WDR92, Uncharacterized protein, Sus scrofa [ENSSSCP00000008916]

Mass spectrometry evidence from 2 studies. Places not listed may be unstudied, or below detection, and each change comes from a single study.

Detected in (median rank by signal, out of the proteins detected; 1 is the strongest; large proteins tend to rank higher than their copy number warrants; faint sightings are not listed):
- right ventricle | rank 1400 of 5000 (1 study)
- left atrium | rank 1500 of 5200 (1 study)
- right atrium | rank 1600 of 5200 (1 study)
- left ventricle | rank 1600 of 5000 (1 study)
- pituitary gland | rank 4300 of 6400 (1 study)